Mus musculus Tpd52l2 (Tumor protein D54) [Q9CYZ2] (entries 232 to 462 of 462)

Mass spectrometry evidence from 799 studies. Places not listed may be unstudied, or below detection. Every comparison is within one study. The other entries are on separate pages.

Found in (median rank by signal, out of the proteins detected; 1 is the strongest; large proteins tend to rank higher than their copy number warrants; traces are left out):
heart infarct border zone [rank 1200 of 2900 (1 study)]
kidney tubules [rank 1700 of 6100 (2 studies, 1400 to 2000)]
natural killer cells [rank 1500 of 4600 (1 study)]
ileum [rank 1400 of 3800 (2 studies, 960 to 1700)]
heart left ventricle [rank 1300 of 3500 (6 studies, 1000 to 2400)]
kidney cortex [rank 920 of 1800 (1 study)]
paw skin [rank 1800 of 6900 (2 studies, 1400 to 2200)]
IMG microglial cells [rank 1900 of 7700 (2 studies, 1400 to 2500)]
colonic mucus [rank 860 of 1500 (1 study)]
sperm [rank 1500 of 4600 (2 studies, 1300 to 1700)]
ML-1 cells [rank 1900 of 7000 (1 study)]
Purkinje cells [rank 1100 of 2600 (1 study)]
Paneth cells (Mus musculus with Salmonella enterica) [rank 1500 of 4600 (1 study)]
hippocampus [rank 1500 of 4300 (41 studies, middle half 1200 to 1600)]
back skin dermis [rank 980 of 1900 (1 study)]
spinal cord [rank 1300 of 3300 (5 studies, 850 to 1300)]
intestinal organoids [rank 1500 of 4600 (3 studies, 1300 to 1600)]
ventral tegmental area [rank 1300 of 3200 (1 study)]
skin [rank 1200 of 2600 (4 studies, 730 to 1400)]
mesangial cells [rank 1400 of 3500 (1 study)]
quadriceps muscle [rank 1300 of 3100 (3 studies, 1100 to 2000)]
B cells [rank 1800 of 6000 (3 studies, 1400 to 3700)]
inhibitory forebrain neurons [rank 1400 of 3800 (1 study)]
cerebrospinal fluid [rank 1200 of 2500 (2 studies, 1100 to 1200)]
J774A.1 cells [rank 1800 of 5900 (1 study)]
cerebral cortex [rank 1600 of 4800 (14 studies, middle half 1300 to 1900)]
γδT17 cells [rank 1800 of 6100 (1 study)]
astrocytes [rank 1900 of 6800 (2 studies, 950 to 2900)]
neural retina [rank 1900 of 6200 (2 studies, 1400 to 2400)]
cecum [rank 1500 of 4200 (1 study)]
bone marrow inflammatory monocytes [rank 1900 of 6700 (1 study)]
Hoxb8-FL cells [rank 1200 of 2600 (1 study)]
bone marrow pro/pre-B cells [rank 1600 of 4200 (1 study)]
osteoclasts [rank 1400 of 3400 (1 study)]
flexor digitorum brevis muscle [rank 990 of 1700 (1 study)]
calvaria [rank 1600 of 4600 (1 study)]
lens [rank 1300 of 3100 (2 studies, 900 to 1800)]
liver endothelial cells [rank 1600 of 4100 (1 study)]
hepatocytes [rank 1800 of 5300 (4 studies, 230 to 2700)]
small intestine epithelium [rank 1600 of 4200 (2 studies, 1300 to 1900)]
MIN6 cells [rank 1800 of 5600 (2 studies, 1600 to 2100)]
pluripotent stem cells [rank 2100 of 7000 (1 study)]
RIL-175 cells [rank 1100 of 1900 (1 study)]
dentate gyrus [rank 1500 of 3800 (2 studies, 1200 to 1800)]
gastrocnemius muscle [rank 1500 of 3400 (5 studies, 1200 to 1800)]
bone marrow-derived macrophages (Mus musculus with Mycobacterium avium) [rank 1200 of 2100 (1 study)]
round spermatids [rank 2000 of 6100 (2 studies, 1500 to 2400)]
muscle satellite cells [rank 1300 of 2700 (1 study)]
motor cortex [rank 1200 of 2100 (1 study)]
ear dermis [rank 1200 of 2000 (1 study)]
medial prefrontal cortex [rank 1300 of 2400 (1 study)]
NCU10K cells [rank 1600 of 3600 (1 study)]
blood plasma [rank 1300 of 2400 (1 study)]
thoracic aorta [rank 2300 of 7900 (1 study)]
gastric epithelial cells [rank 1700 of 4400 (1 study)]
cortical cultures [rank 1700 of 4200 (1 study)]
EpH4 cells [rank 1100 of 1800 (1 study)]
synovial fluid [rank 1200 of 2000 (1 study)]
embryo head [rank 2300 of 7400 (1 study)]
lineage-negative bone marrow cells [rank 1700 of 4000 (1 study)]
bone marrow monocytes [rank 1800 of 4100 (1 study)]
mIMCD-3 cells [rank 2000 of 5100 (2 studies)]
nucleus pulposus [rank 1800 of 4300 (1 study)]
muscle-tendon junction [rank 1600 of 3400 (1 study)]
nucleus accumbens [rank 1200 of 1900 (3 studies, 1000 to 1300)]
cortical cultures (Mus musculus with Human alphaherpesvirus 1) [rank 1800 of 4100 (1 study)]
MH22a cells [rank 2300 of 6300 (1 study)]
blood basophils [rank 1700 of 3700 (1 study)]
N9 microglia [rank 2300 of 6300 (1 study)]
reticulocytes [rank 1300 of 1900 (1 study)]
naive CD4+ T cells [rank 1600 of 3100 (1 study)]
prefrontal cortex [rank 2200 of 5600 (4 studies, 1600 to 3000)]
cerebral microvessels [rank 1400 of 2300 (1 study)]
CT26 cells [rank 1400 of 2100 (1 study)]
saliva [rank 1600 of 2700 (1 study)]
lung neutrophils [rank 2000 of 4000 (2 studies, 1700 to 2200)]
mammary xenograft tumor (Homo sapiens with Mus musculus) [rank 2800 of 8100 (1 study)]
mini-oocytes [rank 2400 of 6000 (1 study)]
cecal submucosal edema [rank 1400 of 2100 (1 study)]
NSC-34 cells [rank 2500 of 6300 (1 study)]
colon (Mus musculus with Citrobacter rodentium) [rank 2200 of 4700 (1 study)]
lymph node fibroblastic reticular cells [rank 1700 of 2800 (1 study)]
superior mesenteric artery [rank 1600 of 2400 (1 study)]
KPK cells [rank 2000 of 3700 (1 study)]
cortical neurons (Mus musculus with West Nile virus) [rank 2300 of 4800 (1 study)]
activated CD4+ T cells [rank 2200 of 4600 (2 studies, 1800 to 2600)]
Th2 cells [rank 2800 of 7200 (2 studies, 2500 to 3100)]
cortical thymic epithelial cells [rank 1800 of 2900 (1 study)]
pancreatic ductal adenocarcinoma xenograft (Homo sapiens with Mus musculus) [rank 1800 of 2800 (1 study)]
KP-1 cells [rank 2100 of 3600 (1 study)]
spinal cord stem cell cultures [rank 2600 of 4900 (1 study)]
blood myeloid cells [rank 2800 of 6000 (1 study)]
induced regulatory T cells [rank 2300 of 3800 (1 study)]
cultured hippocampal neurons [rank 2500 of 4400 (1 study)]
forebrain excitatory neurons [rank 3000 of 4700 (1 study)]
primary neurons [rank 5100 of 9200 (1 study)]

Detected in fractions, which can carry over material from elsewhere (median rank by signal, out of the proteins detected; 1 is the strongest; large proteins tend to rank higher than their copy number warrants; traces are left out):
mesothelial cells, membranes [rank 370 of 6000 (1 study)]
Engelbreth-Holm-Swarm sarcoma, extracellular matrix [rank 200 of 1600 (1 study)]
iKras PDAC cells, OOPS organic phase [rank 270 of 2600 (1 study)]
E0771 LM2 cells, plasma membrane [rank 390 of 3300 (1 study)]
mesothelial cells, cytosol [rank 470 of 4200 (1 study)]
small intestinal epithelial cells, membranes [rank 590 of 6400 (1 study)]
bone marrow-derived dendritic cells, phagosomes [rank 380 of 2300 (1 study)]
cortical neurons, membranes [rank 360 of 1900 (1 study)]
small intestinal epithelial cells, cytosol [rank 620 of 4900 (1 study)]
gonadal white adipocytes, culture medium [rank 730 of 6900 (1 study)]
bone marrow, cytoplasm [rank 810 of 7300 (1 study)]
astrocytes, culture medium [rank 570 of 3400 (1 study)]
bone marrow, membranes [rank 910 of 8500 (1 study)]
stem cells, chromatin [rank 700 of 4300 (1 study)]
brain microvessels, microvascular fragments [rank 1000 of 9100 (1 study)]
dental epithelium, nucleus [rank 520 of 2000 (1 study)]
C2C12 cells, cytoplasm [rank 960 of 6900 (1 study)]
lung, nuclear extract [rank 1000 of 7400 (1 study)]
MH-S cells, extracellular vesicles [rank 830 of 4300 (1 study)]
GT1-7 cells, mitochondria [rank 760 of 3400 (1 study)]
hepatic stellate cells, membranes [rank 820 of 3900 (1 study)]
9091 pancreatic cancer cells, culture medium [rank 720 of 2700 (1 study)]
heart, membranes [rank 970 of 4900 (1 study)]
J774 macrophages, light membranes [rank 790 of 3100 (1 study)]
kidney, nuclear extract [rank 1200 of 7200 (1 study)]
heart, decellularized extracellular matrix [rank 750 of 2600 (1 study)]
hippocampus, cytosol [rank 1400 of 7800 (1 study)]
lung, extracellular vesicles [rank 940 of 3600 (1 study)]
embryonic stem cells, cytosol [rank 910 of 3300 (1 study)]
bone marrow neutrophils, neutrophil extracellular traps [rank 1100 of 4600 (1 study)]
cerebral cortex, cytosol [rank 1500 of 8200 (1 study)]
brain, synaptoneurosomes [rank 1100 of 4300 (1 study)]
striatum, synaptosomes [rank 1500 of 7800 (1 study)]
liver, membranes [rank 1000 of 3500 (1 study)]
embryonic fibroblasts, membranes [rank 1100 of 3700 (1 study)]
pancreas, soluble fraction [rank 1100 of 4000 (1 study)]
liver, cytoplasm [rank 1500 of 6600 (1 study)]
heart left ventricle, soluble fraction [rank 1100 of 3800 (1 study)]
inferior colliculus, synaptosome-enriched P2 fraction [rank 1300 of 4700 (1 study)]
cerebral cortex, synaptosomes [rank 1900 of 8100 (1 study)]
cerebral cortex, synaptoneurosomes [rank 2000 of 8600 (1 study)]
hippocampus, synaptosomes [rank 2000 of 8100 (1 study)]

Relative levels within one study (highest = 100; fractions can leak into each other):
left ventricle 100, left atrium 76, right atrium 56, right ventricle 48
liver 100, kidney 77, brain 57
lung 100, spleen 19, thymus 15, kidney 3
cultured microglia 100, BV-2 cells 76, microglia 37
kidney 100, subcutaneous white adipose tissue 91, heart 77, gonadal adipose tissue 77, down to small intestine 36
dorsal spinal cord 100, sciatic nerve 97, dorsal root ganglion 58, paw skin 41
fractions of neural stem cells: cytosol 100, whole 86, nucleus 28
olfactory bulb 100, tectum 62, striatum 61, frontal cortex 57, down to septum 48
fractions of 4T1 cells: 2800 g pellet 100, large extracellular vesicles 77, blebbisomes 66, motile vesicles 28, down to small extracellular vesicles 22

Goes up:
LPS + IL-4 stimulation vs naive [primary B cells from mouse lymph nodes, activated in culture]: 1.7x (n=3)
activated vs naive [primary B cells from mouse lymph nodes]: 1.7x (n=3)
anti-CD40 (40 h) vs naive [B cells purified from lymph nodes of adult C57BL/6 mice]: 1.7x (n=3)
anti-IgM (40 h) vs naive [B cells purified from lymph nodes of adult C57BL/6 mice]: 1.5x (n=3)
L-carnitine vs none, both under mTOR inhibitor for 5 days [single pre-implantation mouse embryos]: 1.8x (n=4)
FOXO inhibitor vs none, both under mTOR inhibitor for 5 days [single pre-implantation mouse embryos]: 1.6x (n=4)
CPT1 inhibitor vs none, both under mTOR inhibitor for 5 days [single pre-implantation mouse embryos]: 1.7x (n=4)
insulin glargine vs vehicle, in Atm knockout [cerebellum of adult mice]: 1.6x (n=3)
DSS colitis day 10 vs healthy [decellularized extracellular matrix of colon from mice]: 2x (n=5)
day 4 neutrophils vs day 0 progenitors, control cells [neutrophils differentiated from mouse Hoxb8 cells for 4 days vs mouse Hoxb8 cell-derived progenitors, before differentiation]: 1.5x (n=3)
Foxn1 overexpression vs GFP control, both in hypoxia [cultured mouse keratinocytes co-cultured with dermal fibroblasts]: 1.7x
unilateral ureteral obstruction vs sham operation [kidney of adult mice]: 3.3x (n=5)
Slc33a1 knockout with empty vector vs Slc33a1 cDNA add-back [Slc33a1 knockout KPK mouse lung cancer cells]: 1.3x (n=3)
hepatocyte-specific Atg7 knockout vs control [cytoplasmic fraction of livers from 3-month-old C57BL/6 mice]: 2x
24 h activation with anti-CD3/CD28 vs resting, young mice [naive CD4+ T cells purified from spleens of mice]: 1.6x (n=3)
IFN-γ activation vs resting [phagosomes isolated from RAW264.7 mouse macrophages]: 2.5x (n=3)
rd10 retinal degeneration vs wild type [retinas of young adult C57BL/6J mice raised in the dark until P28 then in cyclic light]: 1.5x (n=6)
round spermatids vs late diplotene spermatocytes [sorted male germ cells from mouse testis]: 1.6x (n=3)
smooth muscle-specific LRP1 knockout vs wild type [superior mesenteric artery of 14-week-old mice]: 4x (n=4)

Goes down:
low-quality vs standard-quality feeder layer, medium at 16 h [conditioned medium of lethally irradiated mouse 3T3-J2 fibroblast feeder cells]: 2.6x (n=3)
trametinib plus nintedanib (3 days) vs untreated [secreted proteins in concentrated culture supernatant of mouse 9091 pancreatic cancer cells]: 1.6x (n=3)
trametinib plus nintedanib (7 days) vs untreated [secreted proteins in concentrated culture supernatant of mouse 9091 pancreatic cancer cells]: 1.7x (n=3)
blastocyst vs full-grown oocyte [blastocysts from C57BL/6J female x PWK/PhJ male mice, cultured in vitro from 8-cell embryos vs full-grown oocytes of C57BL/6J female mice]: 1.7x (n=2)
methyl beta-cyclodextrin (6 h) vs vehicle [membrane fraction of bone marrow cells from INR leukemic mice cultured ex vivo]: 1.7x (n=3)
cold (6 °C) for 3 days vs thermoneutrality (30 °C) [crude mitochondrial fraction from brown adipose tissue of adult mice]: quantified only in thermoneutral (n=3)
wild-type C. rodentium-attached cells (6 dpi) vs uninfected [EpCAM+ colonic epithelial cells sorted from distal colon of C57BL/6 mice]: 1.8x (n=3)
CRM12 C. rodentium-attached cells (6 dpi) vs uninfected [EpCAM+ colonic epithelial cells sorted from distal colon of C57BL/6 mice]: 1.7x (n=3)
CYLD-deficient vs wild-type, day 4 of reprogramming [mouse embryonic fibroblasts and early iPSC colonies during reprogramming with Yamanaka factors]: 1.5x (n=3)
LPS (6 h) vs untreated [immortalized mouse macrophages (wild type)]: 1.7x (n=3)
LPS (6 h) vs untreated, in MARCKS knockout cells [immortalized mouse macrophages with CRISPR MARCKS knockout]: 1.8x (n=3)
osmotic stress (sucrose 450 mosm/L, 24 h) vs control medium, both Bpgm knockdown [mouse embryonic fibroblast (MEF) cells]: 1.5x (n=5)
4F mini-oocytes (day 21) vs in vivo fully grown oocytes [oocyte-like cells (mini-oocytes) induced in culture from mouse embryonic stem cells vs fully grown oocytes collected from ovaries of mice]: 4.4x (n=3)
8F mini-oocytes (day 21) vs in vivo fully grown oocytes [oocyte-like cells (mini-oocytes) induced in culture from mouse embryonic stem cells vs fully grown oocytes collected from ovaries of mice]: 3x (n=3)
valinomycin with oleic acid vs valinomycin alone [mouse NIH-3T3 fibroblasts]: 6x (n=3)
24 h 2D culture of primary hepatocytes vs whole liver [primary hepatocytes isolated from liver of adult male C57BL/6NTac mice and 2D-cultured vs liver of adult male C57BL/6NTac mice]: 2.1x (n=8)

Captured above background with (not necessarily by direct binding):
astrocyte TurboID pull-down vs tdTomato control pull-down, both PBS-injected [streptavidin pull-downs of biotinylated proteins from cortex of adult mice with astrocyte-specific AAV expression]: 5.3x (n=3)
astrocyte TurboID pull-down vs tdTomato control pull-down, both LPS-injected [streptavidin pull-downs of biotinylated proteins from cortex of adult mice with astrocyte-specific AAV expression]: 6.6x (n=3)
APEX2-CDK3 proximity labeling vs control AAV [biotin-phenol proximity-labeled streptavidin pull-downs from AAV-infected primary mouse cortical neurons]: 3.8x (n=3)
APEX2 labeling vs APEX2-negative control [streptavidin pull-downs from striatum of adult mice with APEX2 expressed in dopaminergic neurons]: quantified only in Str APEX2 (n=4)
APEX2 labeling vs APEX2-negative control [streptavidin pull-downs from ventral midbrain of adult mice with APEX2 expressed in dopaminergic neurons]: quantified only in VM APEX2 (n=4)

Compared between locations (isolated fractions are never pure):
MoVes vs large EVs [extracellular vesicles from mouse 4T1 breast cancer cells]: 2.8x lower (n=3)
brain capillary fraction vs whole brain lysate [Mus musculus]: 2.3x lower (n=4)
isolated brain endothelial cells vs full brain tissue [Mus musculus]: 2.1x higher (n=4)
GFP-positive interneurons vs GFP-negative cells, both from sham mice [Mus musculus]: 1.8x lower (n=6)
dorsal spinal cord vs dorsal root ganglia [Mus musculus]: 1.7x higher (n=6)
kidney vs liver, ZT4 [Mus musculus nuclear extract]: 2.4x higher (n=3)
liver vs kidney [Mus musculus]: 1.9x higher (n=4)
liver vs brain [Mus musculus]: 1.7x higher (n=2)
liver vs brain [Mus musculus]: 1.3x lower (n=2)
lung vs kidney [Mus musculus]: 31x higher (n=3)
lung vs liver [Mus musculus membranes]: 7.5x higher (n=3)
lung vs liver, ZT7 [Mus musculus nuclear extract]: 2.9x higher (n=3)
nucleus vs whole cell input [mouse neural stem cells]: 2.8x lower (n=4)
nucleus vs cytosol [mouse neural stem cells]: 3.2x lower (n=4)
sorted mast cells vs total peritoneal exudate cells [Mus musculus]: 1.7x lower (n=6)
epithelial cell-enriched fraction vs whole jejunum tissue [Mus musculus]: 1.5x lower (n=9)
exosomes vs parental cell lysate [Mus musculus T-cell blasts]: 9.1x lower (n=3)
TIS vs parental cell lysate [Mus musculus T-cell blasts]: 3.3x lower (n=3)

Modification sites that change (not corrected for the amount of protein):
S12 phosphorylation (Q9CYZ2): BCNU and auranofin (2 h) vs untreated, both without insulin [3T3-L1 adipocytes differentiated in culture from fibroblasts]: 1.9x higher (n=4)
S12 phosphorylation (Q9CYZ2): insulin stimulation vs no insulin, both untreated [3T3-L1 adipocytes differentiated in culture from fibroblasts]: 5x higher (n=4)
S12 phosphorylation (Q9CYZ2): insulin (100 nM, 10 min) vs no insulin, in control cells [mouse 3T3-L1 adipocytes differentiated in culture]: 4.3x higher (n=6)
S12 phosphorylation (Q9CYZ2): insulin (100 nM, 10 min) vs no insulin, in dexamethasone-treated cells [mouse 3T3-L1 adipocytes differentiated in culture]: 6.4x higher (n=4)
S12 phosphorylation (Q9CYZ2): insulin (100 nM, 10 min) vs no insulin, in TNF-treated cells [mouse 3T3-L1 adipocytes differentiated in culture]: 2.7x higher (n=4)
S12 phosphorylation (Q9CYZ2): insulin (100 nM, 10 min) vs no insulin, in MPQ-treated cells [mouse 3T3-L1 adipocytes differentiated in culture]: 5.4x higher (n=4); this study has 4 more such comparisons
S12 phosphorylation (Q9CYZ2): EPO vs untreated, wild-type JAK2 [mouse Ba/F3 pro-B cells expressing JAK2]: 1.8x higher (n=4)
S12 phosphorylation (Q9CYZ2): ruxolitinib and EPO vs EPO alone, wild-type JAK2 [mouse Ba/F3 pro-B cells expressing JAK2]: 1.9x lower (n=4)
S12 phosphorylation (Q9CYZ2): quizartinib (24 h) vs untreated [mouse Ba/F3 cells expressing FLT3-ITD with the insertion in the juxtamembrane domain]: 2.7x lower (n=4)
S12 phosphorylation (Q9CYZ2): etoposide (0.5 µM, 4 h) vs untreated [mouse embryonic stem cells grown in SILAC medium]: 1.6x lower (n=2)
S12 phosphorylation (UID7776): 1 Gy X-rays vs unirradiated, 4 h after irradiation [mouse IB10 embryonic stem cells]: 3.4x lower (n=6)
S180 phosphorylation (Q9CYZ2): 4OHT induction of cRAF-ErT2 (2 h) vs non-induced, both with DMSO [Erk1-knockout, Erk2-null mouse embryonic stem cells expressing analogue-sensitive Erk2 Q103A and inducible cRAF-ErT2]: 1.9x higher (n=3)
S180 phosphorylation (UID7784): 0.1 Gy X-rays vs unirradiated, 24 h after irradiation [mouse IB10 embryonic stem cells]: 2.1x lower (n=6)
S180 phosphorylation (Q9CYZ2): ErbB2 knock-in with ERRα knockout vs wild type [hearts of 15-week-old male FVB mice]: 1.9x higher (n=5)
S180 phosphorylation (Q9CYZ2): 32 °C vs 37 °C, both in 350 mOsm/l medium [quiescent primary lung fibroblasts from mice, grown to confluence in culture]: 2.3x lower (n=2)
S180 phosphorylation (Q9CYZ2): day 3 vs day 1 after plating, Erk1 R84H [mouse NIH3T3 cell clones stably expressing human Erk1]: 2.8x lower (n=3)
S180 phosphorylation (Q9CYZ2): BVD-523 vs no inhibitor, wild-type Erk1, day 3 [mouse NIH3T3 cell clones stably expressing human Erk1]: 9x lower (n=3)
S180 phosphorylation (Q9CYZ2): BVD-523 vs no inhibitor, Erk1 R84S, day 3 [mouse NIH3T3 cell clones stably expressing human Erk1]: 3.4x lower (n=3)
S180 phosphorylation (Q9CYZ2): Fgfr2 lacking exon 18 overexpression vs GFP [mouse NMuMG mammary epithelial cells stably expressing the indicated construct]: 2.2x higher (n=4)
S180 phosphorylation (Q9CYZ2): norepinephrine (30 min) vs untreated [isolated pancreatic islets of mice]: 1.3x lower (n=3)
S206 phosphorylation (Q9CYZ2): quizartinib (24 h) vs untreated [mouse Ba/F3 cells expressing FLT3-ITD with the insertion in the juxtamembrane domain]: 2.6x lower (n=4)
S206 phosphorylation (Q9CYZ2): quizartinib (24 h) vs untreated [mouse Ba/F3 cells expressing FLT3-ITD with the insertion in the tyrosine kinase domain]: 2.3x lower (n=4)
S209 phosphorylation (Q9CYZ2): quizartinib (24 h) vs untreated [mouse Ba/F3 cells expressing FLT3-ITD with the insertion in the juxtamembrane domain]: 1.8x lower (n=4)
S5 phosphorylation (Q9CYZ2): insulin stimulation vs no insulin, both untreated [3T3-L1 adipocytes differentiated in culture from fibroblasts]: 2.2x lower (n=4)
S5 phosphorylation (UID7775): 0.1 Gy X-rays vs unirradiated, 24 h after irradiation [mouse IB10 embryonic stem cells]: 2.1x lower (n=6)
S96 phosphorylation (Q9CYZ2): etoposide (0.5 µM, 4 h) vs untreated [mouse embryonic stem cells grown in SILAC medium]: 1.5x higher (n=2)